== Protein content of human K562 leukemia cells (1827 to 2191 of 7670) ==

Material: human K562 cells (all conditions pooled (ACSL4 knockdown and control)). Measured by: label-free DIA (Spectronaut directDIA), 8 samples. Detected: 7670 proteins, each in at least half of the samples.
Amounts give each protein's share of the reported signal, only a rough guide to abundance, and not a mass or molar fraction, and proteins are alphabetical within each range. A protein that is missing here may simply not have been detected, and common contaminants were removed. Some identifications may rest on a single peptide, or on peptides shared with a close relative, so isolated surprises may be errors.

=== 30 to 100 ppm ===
• AAMP
• AARSD1
• ACAD9
• ACOX1
• ACY1
• ADAM10
• ADD2
• AHCTF1
• AIP
• ALDH5A1
• ALKBH4
• AMMECR1
• AMPD2
• ANAPC7
• AP3M1
• APOO
• ARR3
• ASH2L
• ATL3
• ATP6V0C
• ATP6V1C1
• ATP6V1D
• AURKB
• BCCIP
• BCL2L13
• BIRC6
• BOLA2
• BUD23
• BUD31
• CARM1
• CBFB
• CBX1
• CCDC38
• CCDC6
• CCDC9
• CCNB2
• CD2BP2
• CD47
• CDC123
• CDCA5
• CDK6
• CHAF1B
• CHEK1
• CHLSN
• CHM
• CHMP1A
• CHMP2A
• CHMP3
• CLASP1
• CLASP2
• CLINT1
• CLP1
• CMC1
• CNRIP1
• COPS2
• COPS7B
• CPT2
• CSNK1A1
• CTDP1
• CTSL
• CTSS
• CTU1
• CUL2
• CUL5
• CWC27
• CWF19L1
• CYB5R4
• DCPS
• DCTN1
• DDRGK1
• DDT
• DDX49
• DDX51
• DDX52
• DDX56
• DHX16
• DHX29
• DHX36
• DHX37
• DHX38
• DIP2B
• DLGAP5
• DNAAF5
• DNAJC19
• DST
• ECI1
• ECI2
• EHD3
• EI24
• EIF2AK2
• EIF4A2
• EPHB3
• EPS15
• ERAP1
• ERI3
• ERLIN2
• EXOC3
• EXOC4
• F11R
• FANCI
• FIS1
• FLOT1
• FN3K
• FOXRED1
• FRG1
• FRY
• FTSJ3
• FUNDC2
• GCLC
• GLYR1
• GMDS
• GMFG
• GMPPA
• GNAI2
• GPHN
• GPN1
• GRB10
• GRK2
• GSK3A
• GSTM3
• GTF2F1
• GTF3C2
• GTF3C3
• GTF3C5
• GUK1
• HARS2
• HBS1L
• HCCS
• HEATR3
• HEXB
• HMGN4
• HNRNPLL
• HSD17B11
• HSDL2
• HSPA6
• IDH3B
• IGF2BP2
• INCENP
• IPO8
• IREB2
• ISG15
• ITGB1
• IWS1
• KDM2A
• KEAP1
• KIF22
• KPNA1
• KPNA3
• KRR1
• LARP4
• LARP7
• LCLAT1
• LGALS1
• LIN28B
• LRRFIP1
• LRWD1
• LSM14A
• LSM3
• LSM4
• LSM6
• MACROD1
• MAGEB2
• MAGEC2
• MAGED2
• MAIP1
• MAP2K2
• MAPK14
• MAPKAPK2
• MBNL1
• MGST1
• MORF4L2
• MRPL11
• MRPL15
• MRPL17
• MRPL19
• MRPL23
• MRPL37
• MRPL38
• MRPL40
• MRPL41
• MRPL46
• MRPL54
• MRPL58
• MRPS15
• MRPS18B
• MRPS24
• MRPS31
• MRPS6
• MRTFB
• MSI2
• MTA1
• MTIF2
• MTMR6
• MTPAP
• MTX1
• MTX2
• MYO18A
• MYO6
• NACC1
• NAE1
• NAGK
• NAPA
• NARS2
• NBN
• NCBP2
• NDUFAF2
• NDUFS2
• NEDD4L
• NELFA
• NELFE
• NHERF1
• NIPSNAP2
• NOL9
• NOP14
• NOSIP
• NPAS2
• NPLOC4
• NQO2
• NSA2
• NUDT4
• NUFIP2
• NUP133
• NUP160
• NUP188
• NUP35
• NUP54
• OSBPL8
• OSBPL9
• OTUD6B
• PACSIN2
• PAF1
• PAPOLA
• PBDC1
• PDCD4
• PFN3
• PIGT
• PKN1
• PLRG1
• POLR2G
• POLR3A
• PPIL1
• PPIL3
• PPIL4
• PPP3CA
• PPP3CB
• PREB
• PRIM2
• PRKAR2B
• PRPSAP2
• PSME4
• PSMG3
• PSPH
• PTBP3
• PTGES2
• PTGR3
• PTMS
• PTPN23
• PUM1
• PYCR3
• RAD21
• RAE1
• RANBP3
• RAP2B
• RBM10
• RBM12B
• RBM34
• RBM42
• RBX1
• REXO2
• REXO4
• RHOA
• RHOT2
• RIF1
• RMDN3
• RNF2
• RNF20
• RNF40
• ROMO1
• RPF2
• RPP30
• RPP38
• RPRD1B
• RUNX2
• SAP30BP
• SCAF8
• SCAMP4
• SCFD1
• SEC16A
• SEC23IP
• SEC24A
• SEC62
• SEPTIN8
• SESN2
• SGTA
• SH3BGRL3
• SH3GLB1
• SKP1
• SLC25A22
• SLC4A1AP
• SLK
• SMAD2
• SMARCB1
• SMARCC2
• SNRPC
• SNX12
• SNX5
• SPCS1
• SPOUT1
• STAT3
• STAT5B
• STK25
• STRN
• SUMO1
• SUPV3L1
• SURF4
• TACO1
• TAOK3
• TARS2
• TATDN1
• TBC1D15
• TES
• TFB1M
• TFCP2
• THG1L
• THYN1
• TJP2
• TMED5
• TMEM160
• TMEM97
• TMOD1
• TMT1A
• TMX2
• TMX3
• TOP2B
• TOR1AIP1
• TOR4A
• TREMBL:Q1RMK2
• TSG101
• TXNRD2
• UBA3
• UBE2A
• UBE2E2
• UBR5
• UBXN4
• UFM1
• UGDH
• UGGT1
• UPF2
• USP11
• UTP25
• UTP4
• VKORC1L1
• VPS53
• WDHD1
• WDR3
• WDR82
• XPNPEP1
• XPR1
• YARS2
• YKT6
• ZNF10
• ZNF326
• ZNF385A
• ZNF638
• ZPR1